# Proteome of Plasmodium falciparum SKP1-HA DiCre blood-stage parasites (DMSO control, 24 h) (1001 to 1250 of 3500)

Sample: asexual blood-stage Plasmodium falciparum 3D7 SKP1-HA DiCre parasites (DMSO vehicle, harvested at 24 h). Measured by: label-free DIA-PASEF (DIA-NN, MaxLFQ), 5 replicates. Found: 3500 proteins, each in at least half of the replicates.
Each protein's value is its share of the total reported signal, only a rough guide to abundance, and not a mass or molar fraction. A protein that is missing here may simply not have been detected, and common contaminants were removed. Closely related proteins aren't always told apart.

PF3D7_0910800 (Cytosolic Fe-S cluster assembly factor NBP35, putative): 0.015%; PF3D7_0627800 (acetate--CoA ligase): 0.015%; PF3D7_0924700 (Splicing factor 3A subunit 3, putative): 0.015%; PF3D7_0518500 (RNA helicase): 0.015%; PF3D7_0320500 (nicotinamidase): 0.015%; PF3D7_0618000 (CCAAT-box DNA binding protein subunit B): 0.015%; PF3D7_1342800 (phosphoenolpyruvate carboxykinase (ATP)): 0.015%; PF3D7_0510500 (DNA topoisomerase 1): 0.015%; PF3D7_0726900 (Mitochondrial import inner membrane translocase subunit TIM50): 0.015%; PF3D7_1027700.2 (Centrin-3): 0.015%; PF3D7_1211700 (DNA helicase): 0.015%; PF3D7_1474600 (Vacuole membrane protein 1, putative): 0.015%; PF3D7_0518200 (SWIB/MDM2 domain-containing protein): 0.015%; PF3D7_0318900 (DUF1682 domain-containing protein): 0.015%; PF3D7_0519800 (EELM2 domain-containing protein, putative): 0.015%; PF3D7_1221900 (Uncharacterized protein): 0.015%; PF3D7_0808400 (Coatomer subunit epsilon, putative): 0.015%; PF3D7_1341900 (V-type proton ATPase subunit D, putative): 0.015%; PF3D7_0317800 (26S proteasome non-ATPase regulatory subunit 9, putative): 0.015%; PF3D7_1427500 (DNA mismatch repair protein MSH2, putative): 0.015%; PF3D7_1128000.1 (Uncharacterized protein): 0.015%.
PF3D7_1244600 (ADP-ribosylation factor GTPase-activating protein): 0.014%; PF3D7_1355300 (Histone-lysine N-methyltransferase, putative): 0.014%; PF3D7_1202200 (Mitochondrial phosphate carrier protein): 0.014%; PF3D7_1422700 (Glutamic acid-rich protein): 0.014%; PF3D7_0508700 (Pre-mRNA-processing ATP-dependent RNA helicase PRP5, putative): 0.014%; MAL7P1.110 (Inosine triphosphate pyrophosphatase): 0.014%; PF3D7_1326400 (Translation initiation factor eIF2B subunit gamma): 0.014%; PF3D7_1113700 (Lactoylglutathione lyase): 0.014%; PF3D7_1305300 (Translational activator GCN1, putative): 0.014%; PF3D7_1143200 (DnaJ protein, putative): 0.014%; PF3D7_1355500 (Serine/threonine-protein phosphatase T): 0.014%; PF3D7_1434000 (CCR4-associated factor 16, putative): 0.014%; PF3D7_0111800 (Eukaryotic translation initiation factor 4E, putative): 0.014%; PF3D7_0214400 (Protein LTV1 homolog): 0.014%; MyoA (Myosin-A): 0.014%; PF3D7_1202700 (AATF leucine zipper-containing domain-containing protein): 0.014%; PF3D7_0212500 (Uncharacterized protein): 0.014%; PF3D7_0411100 (Mediator of RNA polymerase II transcription subunit 8, putative): 0.014%; PF3D7_0521700 (ATP-dependent RNA helicase): 0.014%; PF3D7_0623500 (Superoxide dismutase [Fe]): 0.014%; PF3D7_1437000 (N-acetyltransferase, GNAT family, putative): 0.014%.
PF3D7_1225700 (VAC14 domain-containing protein, putative): 0.014%; PF3D7_0602100 (ATP-dependent RNA helicase, putative): 0.014%; PF3D7_0702900 (Centrin, putative): 0.014%; PF3D7_1133800 (RNA (Uracil-5-)methyltransferase, putative): 0.014%; PF3D7_1111500 (acylphosphatase): 0.014%; PF3D7_0730900 (EMP1-trafficking protein): 0.014%; PF3D7_1474000 (Uncharacterized protein): 0.014%; PF3D7_1238500 (Uncharacterized protein): 0.014%; PF3D7_1401800 (Choline kinase): 0.014%; PF3D7_0404300 (RanBD1 domain-containing protein): 0.014%; UCH54 (Ubiquitin carboxyl-terminal hydrolase UCH54): 0.014%; PF3D7_1140200 (Histone chaperone domain-containing protein): 0.014%; PF3D7_1333800 (Voldacs domain-containing protein, putative): 0.014%; PF3D7_1351800.2 (Glutaredoxin domain-containing protein): 0.014%; PF3D7_0424500 (non-specific serine/threonine protein kinase): 0.014%; PF3D7_1013100 (U3 small nucleolar RNA-associated protein 13, putative): 0.014%; PF3D7_1451900 (Ribosome biogenesis protein TSR1, putative): 0.014%; PF3D7_0610200 (RNA-binding protein 25, putative): 0.014%; PF3D7_1140800 (CID domain-containing protein): 0.014%; PF3D7_1030000 (Transcription elongation factor SPT4, putative): 0.014%; NMT (Glycylpeptide N-tetradecanoyltransferase): 0.014%.
TMK (Thymidylate kinase): 0.013%; PF3D7_1409600 (Phosphoglycerate mutase): 0.013%; PF3D7_0914400 (At4g15545-like C-terminal domain-containing protein): 0.013%; PF3D7_0801500 (Nucleolar protein 10, putative): 0.013%; PF3D7_1225600 (Uncharacterized protein PF3D7_1225600): 0.013%; PF3D7_0630500 (Ribosome biogenesis protein YTM1, putative): 0.013%; PF3D7_1134700 (DNA-directed RNA polymerase subunit beta): 0.013%; PF3D7_1426700 (Phosphoenolpyruvate carboxylase): 0.013%; PF08_0084 (U1 small nuclear ribonucleoprotein C): 0.013%; PF3D7_1224400 (WD repeat-containing protein, putative): 0.013%; PF3D7_1357700 (U3 small nucleolar RNA-associated protein 21, putative): 0.013%; PF3D7_1474900 (Trailer hitch homolog, putative): 0.013%; PF3D7_1352200 (U3 small nucleolar RNA-associated protein 15, putative): 0.013%; PF3D7_1208900 (Protein phosphatase PPM11, putative): 0.013%; PF3D7_1122400 (Uncharacterized protein): 0.013%; PF3D7_0620500 (Cleavage stimulation factor 50 kDa subunit): 0.013%; PF3D7_1018300 (Peptidase, putative): 0.013%; ARG (Arginase): 0.013%; PF3D7_0208500 (Acyl carrier protein): 0.013%; PF3D7_0505500 (DNA mismatch repair protein): 0.013%; Q8I415: 0.013%.
PF3D7_1218200 (Symplekin C-terminal domain-containing protein): 0.013%; PF3D7_1131000 (RNA-binding protein s1, putative): 0.013%; PF3D7_1227700 (Uncharacterized protein): 0.013%; PF3D7_1467600 (Uncharacterized protein): 0.013%; PIP5K (Phosphatidylinositol 4-phosphate 5-kinase): 0.013%; PF3D7_0615600 (Zinc finger protein, putative): 0.013%; LSM1 (U6 snRNA-associated Sm-like protein LSm1): 0.013%; PF3D7_0506100 (60S ribosomal subunit protein L24, putative): 0.013%; PF3D7_1463200 (Replication factor C subunit 3, putative): 0.013%; PF3D7_0323700 (U4/U6.U5 tri-snRNP-associated protein 1, putative): 0.013%; PF3D7_1420600 (Pantothenate kinase 1, putative): 0.013%; PF3D7_0723900 (RNA-binding protein, putative): 0.013%; PF3D7_0617100 (AP-2 complex subunit alpha, putative): 0.013%; PF3D7_0107000.1 (Centrin-1): 0.013%; PF3D7_0704200 (tRNA m5C-methyltransferase, putative): 0.013%; PF3D7_0304500 (1-cys-glutaredoxin-like protein-1): 0.013%; PF3D7_0628300.1 (Choline/ethanolaminephosphotransferase, putative): 0.013%, seen in 4 of 5; PF3D7_1242900 (Mitochondrial import inner membrane translocase subunit): 0.013%; PF3D7_0417300 (LETM1-like protein, putative): 0.013%; PF3D7_1214400 (ER membrane protein complex subunit 6): 0.013%; PF3D7_0927100 (Uncharacterized protein): 0.013%.
PF3D7_1304100 (DNA ligase): 0.013%; PF3D7_1356300 (Ubiquitin-conjugating enzyme E2, putative): 0.013%; PF3D7_1323900 (Protein BCP1, putative): 0.013%; PF3D7_0110500 (Bromodomain protein, putative): 0.013%; PF3D7_0527900 (RNA helicase): 0.013%; PF3D7_1033600 (Pre-mRNA-splicing factor CEF1, putative): 0.013%; PF3D7_0822900 (Uncharacterized protein): 0.013%; PF3D7_0936600 (Plasmodium RESA N-terminal domain-containing protein): 0.013%; PF3D7_1354200 (Phosphoinositide phosphatase SAC1): 0.013%; PF3D7_1474500 (Splicing factor 3A subunit 1, putative): 0.013%; PF3D7_1308900 (mRNA-decapping enzyme 2, putative): 0.013%; PF3D7_1306900 (U1 small nuclear ribonucleoprotein A, putative): 0.013%; PF3D7_0726500 (Ubiquitin carboxyl-terminal hydrolase, putative): 0.013%; PF3D7_0916800 (Uncharacterized protein): 0.013%; PF3D7_0717900 (Thioredoxin-like protein): 0.013%; PF3D7_1239800 (Uncharacterized protein): 0.013%; PF3D7_1142100 (J domain-containing protein): 0.013%; PF3D7_1329500 (Uncharacterized protein): 0.013%; PF3D7_1111300 (Protein transport protein BOS1, putative): 0.013%; PF3D7_1371900 (Uncharacterized protein): 0.012%; PF3D7_1447200 (Transcription initiation factor IIF subunit alpha): 0.012%.
PF3D7_1438600 (Uncharacterized protein): 0.012%; PF3D7_1114200 (GTPase-activating protein, putative): 0.012%; PF3D7_1212400 (peptidylprolyl isomerase): 0.012%; PF3D7_1352700 (Intron-binding protein aquarius, putative): 0.012%; PF3D7_1346500 (Uncharacterized protein): 0.012%; PF3D7_1130700 (Structural maintenance of chromosomes protein 1, putative): 0.012%; PF3D7_1246400 (Calmodulin): 0.012%; PF3D7_0629100 (nicotinate phosphoribosyltransferase): 0.012%; PF3D7_0106700 (Small ribosomal subunit assembling AARP2 protein): 0.012%; PF3D7_1111100 (Replication factor C subunit 5, putative): 0.012%; PF3D7_0825500 (Protein KRI1, putative): 0.012%; PF3D7_1412100 (Mini-chromosome maintenance complex-binding protein, putative): 0.012%; PF3D7_0504000 (Cation transporting P-ATPase): 0.012%; PF3D7_0205600 (Uncharacterized protein): 0.012%; PF3D7_1225200 (SANT domain-containing protein): 0.012%; PF3D7_0419800 (60S ribosomal protein L7ae/L30e, putative): 0.012%; PF3D7_1231800 (Asparagine-rich protein, putative): 0.012%; PFD0685c (Structural maintenance of chromosomes protein 3 homolog): 0.012%; PFI0700c (tRNA (guanine(37)-N(1))-methyltransferase): 0.012%; PF3D7_1206700 (Eukaryotic translation initiation factor 5, putative): 0.012%; PF3D7_1201100 (RESA-like protein with PHIST and DnaJ domains): 0.012%.
PF3D7_0912800 (tRNA (adenine(58)-N(1))-methyltransferase non-catalytic subunit TRM6): 0.012%; PF3D7_0522800 (Pre-mRNA-splicing factor BUD31, putative): 0.012%; PFS38 (Merozoite surface protein P38): 0.012%; PF3D7_1118100 (AP complex subunit sigma): 0.012%; PF3D7_1316500 (Pre-mRNA-processing factor 40, putative): 0.012%; PF3D7_1034000 (Sec1 family protein, putative): 0.012%; PF3D7_1343900 (U4/U6 small nuclear ribonucleoprotein PRP4, putative): 0.012%; PF3D7_0729400 (Ribosome biogenesis protein BRX1, putative): 0.012%; PF3D7_0417400 (Uncharacterized protein): 0.012%; PF3D7_1012300 (Cytochrome b-c1 complex subunit 7, putative): 0.012%; PF3D7_0721400 (Rhoptry protein, putative): 0.012%; PF3D7_1407500 (Multifunctional methyltransferase subunit TRM112, putative): 0.012%; PF3D7_0512200 (Glutathione synthetase): 0.012%; PFC0760c (Protein PFC0760c): 0.012%; PF3D7_0410600 (Hsp70 nucleotide exchange factor FES1): 0.012%; PF3D7_0215000 (Acyl-CoA synthetase): 0.012%; PF3D7_1442900 (Protein transport protein SEC7, putative): 0.012%; PF3D7_0716100 (Protein SDA1, putative): 0.012%; PF3D7_1435500 (Clathrin light chain): 0.012%; PF3D7_1136600 (Uncharacterized protein): 0.012%; PF3D7_1325400 (Malaria antigen): 0.012%.
PF3D7_1214100 (GPI ethanolamine phosphate transferase 3, putative): 0.012%; PF3D7_1029400 (LEM3/CDC50 family protein, putative): 0.012%; PF3D7_1225500 (Small subunit rRNA processing factor, putative): 0.012%; PF3D7_1309300 (U4/U6 small nuclear ribonucleoprotein PRP3, putative): 0.012%; PF3D7_1139900 (ER membrane protein complex subunit 8, putative): 0.012%; PF3D7_1303200.1 (SNARE protein, putative): 0.012%; LipL1 (Lipoate--protein ligase 1): 0.012%; PF3D7_1215900 (Serpentine receptor, putative): 0.012%; PF3D7_1234900 (CHCH domain-containing protein): 0.012%; PFD1115c (Uncharacterized protein PFD1115c): 0.012%; PF3D7_1343300 (CDT1-like protein, putative): 0.012%; PF3D7_1451200 (Uncharacterized protein): 0.012%; LytB (4-hydroxy-3-methylbut-2-enyl diphosphate reductase, apicoplast): 0.012%; PF3D7_1439000 (Copper transport protein): 0.012%, seen in 4 of 5; PF3D7_1462700 (Cytochrome c1, putative): 0.012%; PF3D7_1213900 (Translation initiation factor eIF2B subunit epsilon): 0.012%; PF3D7_1121700 (Protein GCN20): 0.011%; PF3D7_1475600 (Bromodomain protein, putative): 0.011%; PF3D7_1317900 (Nucleolar complex protein 4, putative): 0.011%; PF3D7_1120500 (tRNA nucleotidyltransferase, putative): 0.011%; PF3D7_1121100 (Uncharacterized protein): 0.011%.
PF3D7_0302800 (RNA-binding protein, putative): 0.011%; PF3D7_1472200 (histone deacetylase): 0.011%; PF3D7_0303600 (Plasmoredoxin): 0.011%; PF3D7_1249500 (Protein CutA, putative): 0.011%; PF3D7_0630900 (ATP-dependent RNA helicase): 0.011%; PF3D7_1134200 (Ribosomal RNA-processing protein 12-like conserved domain-containing protein): 0.011%; PF3D7_0415300 (Cyclin-dependent kinase 2 homolog): 0.011%; PF3D7_0710200 (Uncharacterized protein): 0.011%; PF3D7_1313800 (Uncharacterized protein): 0.011%; PF3D7_0921800 (Ribosome production factor 1, putative): 0.011%; PF3D7_1368400 (Ribosomal protein L1, putative): 0.011%; PF3D7_1422800 (Actin-related protein, putative): 0.011%; PF3D7_0316300.2 (inorganic diphosphatase): 0.011%; PF3D7_0507800 (Uncharacterized protein): 0.011%; PK4 (Eukaryotic translation initiation factor 2-alpha kinase PK4): 0.011%; PF3D7_0319700 (ABC transporter I family member 1, putative): 0.011%; PF3D7_1361600 (Fe-S assembly protein IscX, putative): 0.011%; PF3D7_0714500 (Transcription elongation factor s-II, putative): 0.011%; PF3D7_1207100 (Small subunit rRNA processing factor, putative): 0.011%; PF3D7_1212500 (Glycerol-3-phosphate 1-O-acyltransferase): 0.011%; PF3D7_1432800 (HP12 protein homolog, putative): 0.011%.
PF3D7_1142700 (Methyltransferase, putative): 0.011%; PF3D7_1142400 (coproporphyrinogen oxidase): 0.011%; PF3D7_1108500 (Succinate--CoA ligase [ADP-forming] subunit alpha, mitochondrial): 0.011%; PF3D7_1351100 (Uncharacterized protein): 0.011%; PF3D7_0928600 (Uncharacterized protein): 0.011%; LSM4 (U6 snRNA-associated Sm-like protein LSm4): 0.011%; PF3D7_0702300 (Sporozoite threonine and asparagine-rich protein): 0.011%; PF45/48 (Gametocyte surface protein P45/48): 0.011%; PF3D7_1422400 (Nrap protein domain-containing protein): 0.011%; PF3D7_1241200 (Uncharacterized protein): 0.011%; PF3D7_0510100 (KHDC4/BBP-like KH-domain type I domain-containing protein): 0.011%; PF3D7_0832000 (Stevor): 0.011%; PF3D7_1144500 (SUMO-activating enzyme subunit 1): 0.011%; PF3D7_0529400.1 (Uncharacterized protein): 0.011%; PF3D7_0811300 (CCR4-associated factor 1): 0.011%; PF3D7_1358900 (GTP-binding protein, putative): 0.011%; PF3D7_1469300 (Pre-rRNA-processing protein PNO1, putative): 0.011%; PF3D7_1447800 (Calponin homology domain-containing protein, putative): 0.011%; PF3D7_0104800 (Novel putative transporter 1, putative): 0.011%; PF3D7_1315900 (Exportin-T): 0.011%; PF3D7_1249800 (THO complex subunit 2, putative): 0.011%.
PF3D7_1359000 (Uncharacterized protein): 0.011%; PF3D7_1004300 (E3 ubiquitin-protein ligase, putative): 0.011%; PF3D7_1217200 (Multiple RNA-binding domain-containing protein 1, putative): 0.011%; PF3D7_1032100 (mRNA-decapping enzyme subunit 1, putative): 0.011%; PF3D7_0218200 (SUZ domain-containing protein, putative): 0.011%; PF3D7_0409800 (Zinc finger protein, putative): 0.011%; PF3D7_0831600 (Cytoadherence linked asexual protein 8): 0.011%; PF3D7_0827000 (ATP-dependent RNA helicase DBP10, putative): 0.011%; PF3D7_1359600 (K Homology domain-containing protein): 0.011%; PF3D7_1206600 (DNA-directed RNA polymerase subunit beta): 0.011%; PF3D7_0527600 (DNA polymerase delta subunit 3): 0.011%; PF3D7_0420600 (Uncharacterized protein): 0.011%; PF14_0322 (Queuine tRNA-ribosyltransferase-like protein): 0.011%; PF3D7_1230800 (Pre-mRNA-splicing regulator, putative): 0.011%; PF3D7_0727800 (Cation transporting ATPase, putative): 0.011%; PF3D7_1008100 (Zinc finger protein, putative): 0.011%; PF3D7_1461600 (Splicing factor 3B subunit 2, putative): 0.011%; PF3D7_1456700 (Armadillo repeat protein): 0.011%; PF3D7_1201500 (GPN-loop GTPase 1): 0.011%.